== Macaca fascicularis SOGA family member 3 (SOGA3) ==

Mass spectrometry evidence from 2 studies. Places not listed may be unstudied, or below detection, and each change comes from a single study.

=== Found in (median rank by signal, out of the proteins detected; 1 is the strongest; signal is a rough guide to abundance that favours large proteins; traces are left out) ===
  cerebral cortex: #880 of 5300 (1 study)
  spinal cord: #1400 of 5200 (1 study)

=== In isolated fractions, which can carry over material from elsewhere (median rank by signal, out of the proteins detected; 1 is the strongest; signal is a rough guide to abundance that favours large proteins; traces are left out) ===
  cerebral cortex, synaptosomes: #1300 of 7900 (1 study)